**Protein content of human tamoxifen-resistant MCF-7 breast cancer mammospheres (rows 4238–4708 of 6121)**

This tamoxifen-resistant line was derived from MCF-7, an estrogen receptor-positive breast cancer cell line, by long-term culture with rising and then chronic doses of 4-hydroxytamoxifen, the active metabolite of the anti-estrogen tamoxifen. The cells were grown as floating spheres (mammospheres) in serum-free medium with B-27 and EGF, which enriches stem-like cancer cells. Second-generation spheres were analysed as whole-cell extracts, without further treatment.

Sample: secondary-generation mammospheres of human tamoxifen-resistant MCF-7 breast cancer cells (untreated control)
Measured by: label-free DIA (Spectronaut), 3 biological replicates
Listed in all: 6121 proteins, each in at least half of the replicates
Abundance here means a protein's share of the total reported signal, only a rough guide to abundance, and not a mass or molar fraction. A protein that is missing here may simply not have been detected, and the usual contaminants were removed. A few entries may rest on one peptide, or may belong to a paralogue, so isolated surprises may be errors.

| Symbol | Protein | Amount (ppm) |
| --- | --- | --- |
| SLAIN2 | SLAIN motif-containing protein 2 | 14 |
| TXNL4B | Thioredoxin-like protein 4B | 14 |
| XRCC3 | DNA repair protein XRCC3 | 14 |
| GFAP | Glial fibrillary acidic protein | 14 |
| ANTKMT | Adenine nucleotide translocase lysine N-methyltransferase | 14 |
| UBAC2 | Ubiquitin-associated domain-containing protein 2 | 14 |
| SEC14L1 | SEC14-like protein 1 | 14 |
| YY2 | Transcription factor YY2 | 14 |
| ZMIZ1 | Zinc finger MIZ domain-containing protein 1 | 14 |
| PAN3 | PAN2-PAN3 deadenylation complex subunit PAN3 | 14 |
| TXNDC15 | Thioredoxin domain-containing protein 15 | 14 |
| TSPAN14 | Tetraspanin-14 | 14 |
| MED8 | Mediator of RNA polymerase II transcription subunit 8 | 14 |
| RICTOR | Rapamycin-insensitive companion of mTOR | 14 |
| TMEM129 | E3 ubiquitin-protein ligase TM129 | 14 |
| LIN37 | Protein lin-37 homolog | 14 |
| NCOR1 | Nuclear receptor corepressor 1 | 14 |
| MCRIP2 | MAPK regulated corepressor interacting protein 2 | 14 |
| PPP1R37 | Protein phosphatase 1 regulatory subunit 37 | 14 |
| BCL2L12 | Bcl-2-like protein 12 | 14 |
| CCS | Superoxide dismutase copper chaperone | 14 |
| KLHDC3 | Kelch domain-containing protein 3 | 14 |
| ARHGAP10 | Rho GTPase-activating protein 10 | 14 |
| MAP4K5 | Mitogen-activated protein kinase kinase kinase kinase 5 | 14 |
| CISD3 | CDGSH iron-sulfur domain-containing protein 3, mitochondrial | 14 |
| JOSD2 | Josephin-2 | 14 |
| TTC9 | Tetratricopeptide repeat protein 9A | 14 |
| SPTY2D1 | Protein SPT2 homolog | 14 |
| ACIN1 | Apoptotic chromatin condensation inducer in the nucleus | 14 |
| GOLGA4 | Golgin subfamily A member 4 | 14 |
| ZNF689 | Zinc finger protein 689 | 14 |
| ATG2B | Autophagy-related protein 2 homolog B | 14 |
| TOPBP1 | DNA topoisomerase 2-binding protein 1 | 14 |
| NIP7 | 60S ribosome subunit biogenesis protein NIP7 homolog | 14 |
| RETSAT | All-trans-retinol 13,14-reductase | 14 |
| HPS3 | BLOC-2 complex member HPS3 | 14 |
| RBM27 | RNA-binding protein 27 | 14 |
| PHB2 | Prohibitin-2 | 14 |
| IQGAP3 | Ras GTPase-activating-like protein IQGAP3 | 14 |
| LPGAT1 | Acyl-CoA:lysophosphatidylglycerol acyltransferase 1 | 14 |
| LRRC8A | Volume-regulated anion channel subunit LRRC8A | 14 |
| ADSS1 | Adenylosuccinate synthetase isozyme 1 | 14 |
| TRMT2A | tRNA (uracil-5-)-methyltransferase homolog A | 14 |
| PSTPIP2 | Proline-serine-threonine phosphatase-interacting protein 2 | 14 |
| HMGXB4 | HMG domain-containing protein 4 | 14 |
| ZNF385A | Zinc finger protein 385A | 14 |
| PYGL | Glycogen phosphorylase, liver form | 14 |
| CPTP | Ceramide-1-phosphate transfer protein | 14 |
| GSK3B | Glycogen synthase kinase-3 beta | 14 |
| TTK | Dual specificity protein kinase TTK | 14 |
| COL1A2 | Collagen alpha-2(I) chain | 14 |
| CKAP2 | Cytoskeleton-associated protein 2 | 14 |
| DGCR8 | Microprocessor complex subunit DGCR8 | 14 |
| SUPT7L | STAGA complex 65 subunit gamma | 14 |
| UCK1 | Uridine-cytidine kinase 1 | 14 |
| AGRN | Agrin | 14 |
| DGKE | Diacylglycerol kinase epsilon | 14 |
| MSI1 | RNA-binding protein Musashi homolog 1 | 14 |
| MAP3K2 | Mitogen-activated protein kinase kinase kinase 2 | 14 |
| DCAF15 | DDB1- and CUL4-associated factor 15 | 14 |
| RHOD | Rho-related GTP-binding protein RhoD | 14 |
| BLOC1S6 | Biogenesis of lysosome-related organelles complex 1 subunit 6 | 14 |
| PERP | p53 apoptosis effector related to PMP-22 | 14 |
| SYNJ1 | Synaptojanin-1 | 14 |
| TRAF6 | TNF receptor-associated factor 6 | 14 |
| LIN9 | Protein lin-9 homolog | 14 |
| SSBP2 | Single-stranded DNA-binding protein 2 | 14 |
| ARHGEF40 | Rho guanine nucleotide exchange factor 40 | 14 |
| NAA80 | N-alpha-acetyltransferase 80 | 14 |
| CHD2 | Chromodomain-helicase-DNA-binding protein 2 | 14 |
| PKP4 | Plakophilin-4 | 14 |
| INO80 | Chromatin-remodeling ATPase INO80 | 14 |
| UBE2I | SUMO-conjugating enzyme UBC9 | 14 |
| FOSL2 | Fos-related antigen 2 | 14 |
| HEATR5A | HEAT repeat-containing protein 5A | 14 |
| ZNF746 | Zinc finger protein 746 | 14 |
| NEDD1 | Protein NEDD1 | 14 |
| ANKS1A | Ankyrin repeat and SAM domain-containing protein 1A | 14 |
| SLC25A25 | Mitochondrial adenyl nucleotide antiporter SLC25A25 | 14 |
| PDSS1 | All trans-polyprenyl-diphosphate synthase PDSS1 | 14 |
| SLC39A6 | Zinc transporter ZIP6 | 14 |
| GPAT4 | Glycerol-3-phosphate acyltransferase 4 | 14 |
| PRR15 | Proline-rich protein 15 | 14 |
| ORC6 | Origin recognition complex subunit 6 | 13 |
| NOA1 | Nitric oxide-associated protein 1 | 13 |
| NKIRAS1 | NF-kappa-B inhibitor-interacting Ras-like protein 1 | 13 |
| B4GALT3 | Beta-1,4-galactosyltransferase 3 | 13 |
| CUEDC2 | CUE domain-containing protein 2 | 13 |
| BPTF | Nucleosome-remodeling factor subunit BPTF | 13 |
| SPHK1 | Sphingosine kinase 1 | 13 |
| KIF15 | Kinesin-like protein KIF15 | 13 |
| DYNC2I2 | Cytoplasmic dynein 2 intermediate chain 2 | 13 |
| ARFGEF2 | Brefeldin A-inhibited guanine nucleotide-exchange protein 2 | 13 |
| PSMB10 | Proteasome subunit beta type-10 | 13 |
| SIDT2 | SID1 transmembrane family member 2 | 13 |
| SPINDOC | Spindlin interactor and repressor of chromatin-binding protein | 13 |
| TRIM4 | E3 ubiquitin-protein ligase TRIM4 | 13 |
| BANP | Protein BANP | 13 |
| IDUA | Alpha-L-iduronidase | 13 |
| RREB1 | Ras-responsive element-binding protein 1 | 13 |
| CDC40 | Pre-mRNA-processing factor 17 | 13 |
| ING5 | Inhibitor of growth protein 5 | 13 |
| IFT57 | Intraflagellar transport protein 57 homolog | 13 |
| NAT1 | Arylamine N-acetyltransferase 1 | 13 |
| ERCC6L | DNA excision repair protein ERCC-6-like | 13 |
| MBLAC2 | Acyl-coenzyme A thioesterase MBLAC2 | 13 |
| RFX5 | DNA-binding protein RFX5 | 13 |
| GFRA1 | GDNF family receptor alpha-1 | 13 |
| ESF1 | ESF1 homolog | 13 |
| OXNAD1 | Oxidoreductase NAD-binding domain-containing protein 1 | 13 |
| RUNX2 | Runt-related transcription factor 2 | 13 |
| MALSU1 | Mitochondrial assembly of ribosomal large subunit protein 1 | 13 |
| FLVCR2 | Feline leukemia virus subgroup C receptor-related protein 2 | 13 |
| ZNF579 | Zinc finger protein 579 | 13 |
| MAP3K5 | Mitogen-activated protein kinase kinase kinase 5 | 13 |
| SRC | Proto-oncogene tyrosine-protein kinase Src | 13 |
| EPN2 | Epsin-2 | 13 |
| SVIL | Supervillin | 13 |
| ARHGEF12 | Rho guanine nucleotide exchange factor 12 | 13 |
| TRUB2 | Pseudouridylate synthase TRUB2, mitochondrial | 13 |
| XXYLT1 | Xyloside xylosyltransferase 1 | 13 |
| ATG4B | Cysteine protease ATG4B | 13 |
| ZDHHC24 | Probable palmitoyltransferase ZDHHC24 | 13 |
| SLC5A3 | Sodium/myo-inositol cotransporter | 13 |
| NCS1 | Neuronal calcium sensor 1 | 13 |
| CALHM2 | Calcium homeostasis modulator protein 2 | 13 |
| LPCAT4 | Lysophospholipid acyltransferase LPCAT4 | 13 |
| KDM2B | Lysine-specific demethylase 2B | 13 |
| PTH2R | Parathyroid hormone 2 receptor | 13 |
| MPPE1 | Metallophosphoesterase 1 | 13 |
| AKR7A2 | Aflatoxin B1 aldehyde reductase member 2 | 13 |
| ALG9 | Alpha-1,2-mannosyltransferase ALG9 | 13 |
| ZNF532 | Zinc finger protein 532 | 13 |
| PHACTR4 | Phosphatase and actin regulator 4 | 13 |
| GCNT1 | Beta-1,3-galactosyl-O-glycosyl-glycoprotein beta-1,6-N-acetylglucosaminyltransferase | 13 |
| GCFC2 | Intron Large complex component GCFC2 | 13 |
| LRIF1 | Ligand-dependent nuclear receptor-interacting factor 1 | 13 |
| AKAP1 | A-kinase anchor protein 1, mitochondrial | 13 |
| FBXW11 | F-box/WD repeat-containing protein 11 | 13 |
| MARVELD2 | MARVEL domain-containing protein 2 | 13 |
| SETX | Probable helicase senataxin | 13 |
| MGME1 | Mitochondrial genome maintenance exonuclease 1 | 13 |
| KIFAP3 | Kinesin-associated protein 3 | 13 |
| TUFT1 | Tuftelin | 13 |
| UBP1 | Upstream-binding protein 1 | 13 |
| FAM50A | Protein FAM50A | 13 |
| TTC39C | Tetratricopeptide repeat protein 39C | 13 |
| TNIP2 | TNFAIP3-interacting protein 2 | 13 |
| LDB1 | LIM domain-binding protein 1 | 13 |
| RAB15 | Ras-related protein Rab-15 | 13 |
| NSMCE4A | Non-structural maintenance of chromosomes element 4 homolog A | 13 |
| MCRS1 | Microspherule protein 1 | 13 |
| MASTL | Serine/threonine-protein kinase greatwall | 13 |
| DHRSX | Polyprenol dehydrogenase | 13 |
| NFYC | Nuclear transcription factor Y subunit gamma | 13 |
| ABHD4 | (Lyso)-N-acylphosphatidylethanolamine lipase | 13 |
| B3GALT6 | Beta-1,3-galactosyltransferase 6 | 13 |
| MAP2K7 | Dual specificity mitogen-activated protein kinase kinase 7 | 13 |
| HOMER2 | Homer protein homolog 2 | 13 |
| ANKRD11 | Ankyrin repeat domain-containing protein 11 | 13 |
| S1PR3 | Sphingosine 1-phosphate receptor 3 | 13 |
| SLC25A44 | Solute carrier family 25 member 44 | 13 |
| MRPL28 | Large ribosomal subunit protein bL28m | 13 |
| DEGS2 | Sphingolipid delta(4)-desaturase/C4-monooxygenase DES2 | 13 |
| KMT2A | Histone-lysine N-methyltransferase 2A | 13 |
| NRDE2 | Nuclear exosome regulator NRDE2 | 13 |
| TMUB2 | Transmembrane and ubiquitin-like domain-containing protein 2 | 13 |
| ATF1 | Cyclic AMP-dependent transcription factor ATF-1 | 13 |
| PRELID1 | PRELI domain-containing protein 1, mitochondrial | 13 |
| ARL15 | ADP-ribosylation factor-like protein 15 | 13 |
| ATL3 | Atlastin-3 | 13 |
| LMBRD2 | G-protein coupled receptor-associated protein LMBRD2 | 13 |
| TRAF4 | TNF receptor-associated factor 4 | 13 |
| TMEM94 | Transmembrane protein 94 | 13 |
| TEDC2 | Tubulin epsilon and delta complex protein 2 | 13 |
| STAT6 | Signal transducer and activator of transcription 6 | 13 |
| CDC20 | Cell division cycle protein 20 homolog | 13 |
| HS1BP3 | HCLS1-binding protein 3 | 13 |
| RUFY3 | Protein RUFY3 | 13 |
| GLCE | D-glucuronyl C5-epimerase | 13 |
| FBXO4 | F-box only protein 4 | 13 |
| TAF1/TAF1L | Transcription initiation factor TFIID subunit 1 | 13 |
| OMA1 | Metalloendopeptidase OMA1, mitochondrial | 13 |
| AKAP10 | A-kinase anchor protein 10, mitochondrial | 13 |
| TRIP12 | E3 ubiquitin-protein ligase | 13 |
| MED16 | Mediator of RNA polymerase II transcription subunit 16 | 13 |
| SUGP2 | SURP and G-patch domain-containing protein 2 | 13 |
| C3orf38 | Uncharacterized protein C3orf38 | 13 |
| PTPN18 | Tyrosine-protein phosphatase non-receptor type 18 | 13 |
| TBC1D22A | TBC1 domain family member 22A | 13 |
| EFR3A | Protein EFR3 homolog A | 13 |
| KBTBD2 | Kelch repeat and BTB domain-containing protein 2 | 13 |
| SH2D4A | SH2 domain-containing protein 4A | 13 |
| CDCA5 | Sororin | 12 |
| SLC6A9 | Sodium- and chloride-dependent glycine transporter 1 | 12 |
| PFKFB4 | 6-phosphofructo-2-kinase/fructose-2,6-bisphosphatase 4 | 12 |
| FBXO6 | F-box only protein 6 | 12 |
| MRPL4 | Large ribosomal subunit protein uL4m | 12 |
| TMEM186 | Transmembrane protein 186 | 12 |
| ZC3H11B | Zinc finger CCCH domain-containing protein 11B | 12 |
| PCGF6 | Polycomb group RING finger protein 6 | 12 |
| SH3KBP1 | SH3 domain-containing kinase-binding protein 1 | 12 |
| KIF13A | Kinesin-like protein KIF13A | 12 |
| EXOC7 | Exocyst complex component 7 | 12 |
| CTDSPL2 | CTD small phosphatase-like protein 2 | 12 |
| HEATR3 | HEAT repeat-containing protein 3 | 12 |
| STYX | Serine/threonine/tyrosine-interacting protein | 12 |
| ARVCF | Splicing regulator ARVCF | 12 |
| TSPYL5 | Testis-specific Y-encoded-like protein 5 | 12 |
| ICAM1 | Intercellular adhesion molecule 1 | 12 |
| CEP97 | Centrosomal protein of 97 kDa | 12 |
| SLC30A9 | Proton-coupled zinc antiporter SLC30A9, mitochondrial | 12 |
| IFI35 | Interferon-induced 35 kDa protein | 12 |
| CAMSAP1 | Calmodulin-regulated spectrin-associated protein 1 | 12 |
| PIGW | Glucosaminyl-phosphatidylinositol-acyltransferase PIGW | 12 |
| PIK3CB | Phosphatidylinositol 4,5-bisphosphate 3-kinase catalytic subunit beta isoform | 12 |
| BOK | Bcl-2-related ovarian killer protein | 12 |
| ZNRF2 | E3 ubiquitin-protein ligase ZNRF2 | 12 |
| CDK17 | Cyclin-dependent kinase 17 | 12 |
| NFATC3 | Nuclear factor of activated T-cells, cytoplasmic 3 | 12 |
| TNK1 | Non-receptor tyrosine-protein kinase TNK1 | 12 |
| SDCBP | Syntenin-1 | 12 |
| TRAV7 | T cell receptor alpha variable 7 | 12 |
| FTSJ1 | tRNA (cytidine(32)/guanosine(34)-2'-O)-methyltransferase | 12 |
| BOD1L1 | Biorientation of chromosomes in cell division protein 1-like 1 | 12 |
| MIDEAS | Mitotic deacetylase-associated SANT domain protein | 12 |
| UTRN | Utrophin | 12 |
| EXOC6B | Exocyst complex component 6B | 12 |
| GREB1 | Protein GREB1 | 12 |
| MTCH1 | Mitochondrial carrier homolog 1 | 12 |
| POLRMT | DNA-directed RNA polymerase, mitochondrial | 12 |
| GATAD1 | GATA zinc finger domain-containing protein 1 | 12 |
| CES2 | Cocaine esterase | 12 |
| B4GALT4 | Beta-1,4-galactosyltransferase 4 | 12 |
| MARCHF6 | E3 ubiquitin-protein ligase MARCHF6 | 12 |
| WDR7 | WD repeat-containing protein 7 | 12 |
| PIK3C2B | Phosphatidylinositol 4-phosphate 3-kinase C2 domain-containing subunit beta | 12 |
| DCAF6 | DDB1- and CUL4-associated factor 6 | 12 |
| LMTK2 | Serine/threonine-protein kinase LMTK2 | 12 |
| MAK16 | Protein MAK16 homolog | 12 |
| ACAT1 | Acetyl-CoA acetyltransferase, mitochondrial | 12 |
| ARFGEF1 | Brefeldin A-inhibited guanine nucleotide-exchange protein 1 | 12 |
| TERF2 | Telomeric repeat-binding factor 2 | 12 |
| ZDHHC4 | Palmitoyltransferase ZDHHC4 | 12 |
| ASAP2 | Arf-GAP with SH3 domain, ANK repeat and PH domain-containing protein 2 | 12 |
| TADA3 | Transcriptional adapter 3 | 12 |
| C2orf69 | Mitochondrial protein C2orf69 | 12 |
| NABP2 | SOSS complex subunit B1 | 12 |
| PEX13 | Peroxisomal membrane protein PEX13 | 12 |
| TTL | Tubulin--tyrosine ligase | 12 |
| WWC1 | Protein KIBRA | 12 |
| UTP6 | U3 small nucleolar RNA-associated protein 6 homolog | 12 |
| MAF1 | Repressor of RNA polymerase III transcription MAF1 homolog | 12 |
| NDUFA1 | NADH dehydrogenase [ubiquinone] 1 alpha subcomplex subunit 1 | 12 |
| SENP6 | Sentrin-specific protease 6 | 12 |
| ZCCHC3 | Zinc finger CCHC domain-containing protein 3 | 12 |
| VDAC2 | Non-selective voltage-gated ion channel VDAC2 | 12 |
| NUDT22 | Uridine diphosphate glucose pyrophosphatase NUDT22 | 12 |
| STX12 | Syntaxin-12 | 12 |
| KLHL22 | Kelch-like protein 22 | 12 |
| PEX12 | Peroxisome assembly protein 12 | 12 |
| PPP2R5B | Serine/threonine-protein phosphatase 2A 56 kDa regulatory subunit beta isoform | 12 |
| SPTB | Spectrin beta chain, erythrocytic | 12 |
| PDHX | Pyruvate dehydrogenase protein X component, mitochondrial | 12 |
| FRG1 | Protein FRG1 | 12 |
| AP5S1 | AP-5 complex subunit sigma-1 | 12 |
| CTDSP1 | Carboxy-terminal domain RNA polymerase II polypeptide A small phosphatase 1 | 12 |
| INIP | SOSS complex subunit C | 12 |
| AGGF1 | Angiogenic factor with G patch and FHA domains 1 | 12 |
| CHN1 | N-chimaerin | 12 |
| CYTH2 | Cytohesin-2 | 12 |
| TRRAP | Transformation/transcription domain-associated protein | 12 |
| SIRT1 | NAD-dependent protein deacetylase sirtuin-1 | 12 |
| EPYC | Epiphycan | 12 |
| UTP18 | U3 small nucleolar RNA-associated protein 18 homolog | 12 |
| TOP3B | DNA topoisomerase 3-beta-1 | 12 |
| BLTP3B | Bridge-like lipid transfer protein family member 3B | 12 |
| IFT56 | Intraflagellar transport protein 56 | 12 |
| BRF1 | Transcription factor IIIB 90 kDa subunit | 12 |
| NSMAF | Protein FAN | 12 |
| B4GALT7 | Beta-1,4-galactosyltransferase 7 | 12 |
| PARP16 | Protein mono-ADP-ribosyltransferase PARP16 | 12 |
| SESN2 | Sestrin-2 | 12 |
| CXXC1 | CXXC-type zinc finger protein 1 | 12 |
| CCDC126 | Coiled-coil domain-containing protein 126 | 12 |
| HIRA | Protein HIRA | 12 |
| CCDC186 | Coiled-coil domain-containing protein 186 | 12 |
| SYT1 | Synaptotagmin-1 | 12 |
| RFXAP | Regulatory factor X-associated protein | 12 |
| SLC22A8 | Organic anion transporter 3 | 12 |
| FAM76B | Protein FAM76B | 12 |
| FOCAD | Focadhesin | 12 |
| RCHY1 | RING finger and CHY zinc finger domain-containing protein 1 | 12 |
| NHLRC3 | NHL repeat-containing protein 3 | 12 |
| HDAC10 | Polyamine deacetylase HDAC10 | 12 |
| UBAP1 | Ubiquitin-associated protein 1 | 12 |
| C2CD2L | Phospholipid transfer protein C2CD2L | 12 |
| EIF2AK4 | eIF-2-alpha kinase GCN2 | 12 |
| CASP9 | Caspase-9 | 12 |
| ALG3 | Dol-P-Man:Man(5)GlcNAc(2)-PP-Dol alpha-1,3-mannosyltransferase | 12 |
| SNX30 | Sorting nexin-30 | 12 |
| PRAG1 | Inactive tyrosine-protein kinase PRAG1 | 12 |
| SLC9A8 | Sodium/hydrogen exchanger 8 | 12 |
| ITPKC | Inositol-trisphosphate 3-kinase C | 12 |
| PWWP2B | PWWP domain-containing protein 2B | 12 |
| EGFL7 | Epidermal growth factor-like protein 7 | 12 |
| ZFYVE1 | Zinc finger FYVE domain-containing protein 1 | 12 |
| MAPDA | N6-Methyl-AMP deaminase | 12 |
| CHD1 | Chromodomain-helicase-DNA-binding protein 1 | 12 |
| UBL7 | Ubiquitin-like protein 7 | 12 |
| ACTN2 | Alpha-actinin-2 | 12 |
| RHBDF1 | Inactive rhomboid protein 1 | 12 |
| GORAB | RAB6-interacting golgin | 12 |
| ABCC3 | ATP-binding cassette sub-family C member 3 | 11 |
| SLC25A26 | Mitochondrial S-adenosylmethionine carrier protein | 11 |
| MAP7D1 | MAP7 domain-containing protein 1 | 11 |
| SEMA3C | Semaphorin-3C | 11 |
| PPP2R5C | Serine/threonine-protein phosphatase 2A 56 kDa regulatory subunit gamma isoform | 11 |
| ROCK1 | Rho-associated protein kinase 1 | 11 |
| XPR1 | Solute carrier family 53 member 1 | 11 |
| GPATCH8 | G patch domain-containing protein 8 | 11 |
| GNPTAB | N-acetylglucosamine-1-phosphotransferase subunits alpha/beta | 11 |
| GGA1 | ADP-ribosylation factor-binding protein GGA1 | 11 |
| UIMC1 | BRCA1-A complex subunit RAP80 | 11 |
| BUB1B | Mitotic checkpoint serine/threonine-protein kinase BUB1 beta | 11 |
| MCUR1 | Mitochondrial calcium uniporter regulator 1 | 11 |
| MEF2D | Myocyte-specific enhancer factor 2D | 11 |
| TMC6 | Transmembrane channel-like protein 6 | 11 |
| METTL15 | 12S rRNA N(4)-cytidine methyltransferase METTL15 | 11 |
| PRRT3 | Proline-rich transmembrane protein 3 | 11 |
| KLHL11 | Kelch-like protein 11 | 11 |
| FBLN1 | Fibulin-1 | 11 |
| TMEM248 | Transmembrane protein 248 | 11 |
| PICK1 | PRKCA-binding protein | 11 |
| TTF1 | Transcription termination factor 1 | 11 |
| ARID1B | AT-rich interactive domain-containing protein 1B | 11 |
| CLYBL | Citramalyl-CoA lyase, mitochondrial | 11 |
| POLE2 | DNA polymerase epsilon subunit 2 | 11 |
| PTTG1IP | Pituitary tumor-transforming gene 1 protein-interacting protein | 11 |
| INTS4 | Integrator complex subunit 4 | 11 |
| OXLD1 | Oxidoreductase-like domain-containing protein 1 | 11 |
| TDP2 | Tyrosyl-DNA phosphodiesterase 2 | 11 |
| FIZ1 | Flt3-interacting zinc finger protein 1 | 11 |
| LTV1 | Protein LTV1 homolog | 11 |
| RTN2 | Reticulon-2 | 11 |
| PLEKHA1 | Pleckstrin homology domain-containing family A member 1 | 11 |
| RBM15B | Putative RNA-binding protein 15B | 11 |
| DROSHA | Ribonuclease 3 | 11 |
| POLR3H | DNA-directed RNA polymerase III subunit RPC8 | 11 |
| P4HTM | Transmembrane prolyl 4-hydroxylase | 11 |
| ZDHHC12 | Palmitoyltransferase ZDHHC12 | 11 |
| CDAN1 | Codanin-1 | 11 |
| COMMD2 | COMM domain-containing protein 2 | 11 |
| CASTOR2 | Cytosolic arginine sensor for mTORC1 subunit 2 | 11 |
| CDYL | Chromodomain Y-like protein | 11 |
| CENPS | Centromere protein S | 11 |
| PTP4A1 | Protein tyrosine phosphatase type IVA 1 | 11 |
| BLTP2 | Bridge-like lipid transfer protein family member 2 | 11 |
| C2CD5 | C2 domain-containing protein 5 | 11 |
| TBL3 | Transducin beta-like protein 3 | 11 |
| ATP13A3 | Polyamine-transporting ATPase 13A3 | 11 |
| LENG9 | Leukocyte receptor cluster member 9 | 11 |
| KNOP1 | Lysine-rich nucleolar protein 1 | 11 |
| MED6 | Mediator of RNA polymerase II transcription subunit 6 | 11 |
| MICALL2 | MICAL-like protein 2 | 11 |
| EEIG1 | Early estrogen-induced gene 1 protein | 11 |
| RSF1 | Remodeling and spacing factor 1 | 11 |
| PIEZO2 | Piezo-type mechanosensitive ion channel component | 11 |
| DIAPH3 | Protein diaphanous homolog 3 | 11 |
| KIF20B | Kinesin-like protein KIF20B | 11 |
| CCDC85B | Coiled-coil domain-containing protein 85B | 11 |
| TPK1 | Thiamine pyrophosphokinase 1 | 11 |
| PCYT1A | Choline-phosphate cytidylyltransferase A | 11 |
| CAMSAP2 | Calmodulin-regulated spectrin-associated protein 2 | 11 |
| INPP5A | Inositol polyphosphate-5-phosphatase A | 11 |
| ABL1 | Tyrosine-protein kinase ABL1 | 11 |
| PPP1R12C | Protein phosphatase 1 regulatory subunit 12C | 11 |
| ERAL1 | GTPase Era, mitochondrial | 11 |
| TBX2 | T-box transcription factor TBX2 | 11 |
| USP48 | Ubiquitin carboxyl-terminal hydrolase 48 | 11 |
| EPC1 | Enhancer of polycomb homolog 1 | 11 |
| ZMYM3 | Zinc finger MYM-type protein 3 | 11 |
| SCAP | Sterol regulatory element-binding protein cleavage-activating protein | 11 |
| PLEKHA2 | Pleckstrin homology domain-containing family A member 2 | 11 |
| DCP1A | mRNA-decapping enzyme 1A | 11 |
| PIGL | N-acetylglucosaminyl-phosphatidylinositol de-N-acetylase | 11 |
| SIN3B | Paired amphipathic helix protein Sin3b | 11 |
| ANAPC13 | Anaphase-promoting complex subunit 13 | 11 |
| CADM4 | Cell adhesion molecule 4 | 11 |
| MOSPD2 | Motile sperm domain-containing protein 2 | 11 |
| TCF3 | Transcription factor E2-alpha | 11 |
| MACF1 | Microtubule-actin cross-linking factor 1, isoforms 6/7 | 11 |
| ZNF609 | Zinc finger protein 609 | 11 |
| RPP30 | Ribonuclease P protein subunit p30 | 11 |
| TMEM243 | Transmembrane protein 243 | 11 |
| PMF1 | Polyamine-modulated factor 1 | 11 |
| TPP1 | Tripeptidyl-peptidase 1 | 11 |
| PSEN1 | Presenilin-1 | 11 |
| UBE2V1 | Ubiquitin-conjugating enzyme E2 variant 1 | 11 |
| TTC17 | Tetratricopeptide repeat protein 17 | 11 |
| CHEK1 | Serine/threonine-protein kinase Chk1 | 11 |
| WDR74 | WD repeat-containing protein 74 | 11 |
| SCYL3 | Protein-associating with the carboxyl-terminal domain of ezrin | 11 |
| NT5DC3 | 5'-nucleotidase domain-containing protein 3 | 11 |
| LRRC8E | Volume-regulated anion channel subunit LRRC8E | 11 |
| ZNF511 | Zinc finger protein 511 | 11 |
| MZT1 | Mitotic-spindle organizing protein 1 | 11 |
| TIAM1 | Rho guanine nucleotide exchange factor TIAM1 | 11 |
| CDKN2AIP | CDKN2A-interacting protein | 11 |
| LAMA5 | Laminin subunit alpha-5 | 11 |
| TTC5 | Tetratricopeptide repeat protein 5 | 11 |
| NHSL1 | NHS-like protein 1 | 11 |
| APEX2 | DNA-(apurinic or apyrimidinic site) endonuclease 2 | 11 |
| SAP130 | Histone deacetylase complex subunit SAP130 | 11 |
| PSRC1 | Proline/serine-rich coiled-coil protein 1 | 11 |
| DALRD3 | DALR anticodon-binding domain-containing protein 3 | 11 |
| PTPN9 | Tyrosine-protein phosphatase non-receptor type 9 | 11 |
| SMPD1 | Sphingomyelin phosphodiesterase | 11 |
| TDRD3 | Tudor domain-containing protein 3 | 11 |
| AHNAK2 | Protein AHNAK2 | 11 |
| LONRF2 | LON peptidase N-terminal domain and RING finger protein 2 | 11 |
| NMT2 | Glycylpeptide N-tetradecanoyltransferase 2 | 11 |
| CLN5 | Bis(monoacylglycero)phosphate synthase CLN5 | 11 |
| CNOT6L | CCR4-NOT transcription complex subunit 6-like | 11 |
| OSBPL1A | Oxysterol-binding protein-related protein 1 | 11 |
| CCNH | Cyclin-H | 11 |
| HSD17B8 | (3R)-3-hydroxyacyl-CoA dehydrogenase | 11 |
| TBC1D13 | TBC1 domain family member 13 | 11 |
| TYSND1 | Peroxisomal leader peptide-processing protease | 11 |
| AGO1 | Protein argonaute-1 | 11 |
| BRAF | Serine/threonine-protein kinase B-raf | 11 |
| STARD5 | StAR-related lipid transfer protein 5 | 11 |
| UCHL3 | Ubiquitin carboxyl-terminal hydrolase isozyme L3 | 11 |
| NCEH1 | Neutral cholesterol ester hydrolase 1 | 11 |
| PTPRK | Receptor-type tyrosine-protein phosphatase kappa | 11 |
| C1orf50 | Uncharacterized protein C1orf50 | 11 |
| ZNF197 | Zinc finger protein 197 | 11 |
| OIP5 | Protein Mis18-beta | 11 |
| MNX1 | Motor neuron and pancreas homeobox protein 1 | 11 |
| ZNF473/ZNF607 | Zinc finger protein 473 | 11 |
| TAF4 | Transcription initiation factor TFIID subunit 4 | 11 |
| RAVER2 | Ribonucleoprotein PTB-binding 2 | 11 |
| KAT5 | Histone acetyltransferase KAT5 | 11 |
| REXO2 | Oligoribonuclease, mitochondrial | 11 |
| TTI1 | TELO2-interacting protein 1 homolog | 11 |
| HERPUD2 | Homocysteine-responsive endoplasmic reticulum-resident ubiquitin-like domain member 2 protein | 11 |
| H6PD | GDH/6PGL endoplasmic bifunctional protein | 11 |
| MIER1 | Mesoderm induction early response protein 1 | 11 |
| ARHGEF26 | Rho guanine nucleotide exchange factor 26 | 11 |
| SH3BP1 | SH3 domain-binding protein 1 | 11 |
| TGM2 | Protein-glutamine gamma-glutamyltransferase 2 | 11 |
| TMEM63A | Mechanosensitive cation channel TMEM63A | 11 |
| GSTCD | Glutathione S-transferase C-terminal domain-containing protein | 10 |
| ZMAT2 | Zinc finger matrin-type protein 2 | 10 |
| SLC15A4 | Solute carrier family 15 member 4 | 10 |
| CRTC1 | CREB-regulated transcription coactivator 1 | 10 |
| NR1H2 | Oxysterols receptor LXR-beta | 10 |
| TAPBPL | Tapasin-related protein | 10 |
| FBXO28 | F-box only protein 28 | 10 |
| ETNK1 | Ethanolamine kinase 1 | 10 |
| TBC1D2 | TBC1 domain family member 2A | 10 |
| INTS12 | Integrator complex subunit 12 | 10 |
| LDLRAP1 | Low density lipoprotein receptor adapter protein 1 | 10 |
| ZNF444 | Zinc finger protein 444 | 10 |
| PRRC2B | Protein PRRC2B | 10 |
| MAPK7 | Mitogen-activated protein kinase 7 | 10 |
| CCNK | Cyclin-K | 10 |
| ECT2 | Protein ECT2 | 10 |
| IL7 | Interleukin-7 | 10 |
| AFTPH | Aftiphilin | 10 |
| TDP1 | Tyrosyl-DNA phosphodiesterase 1 | 10 |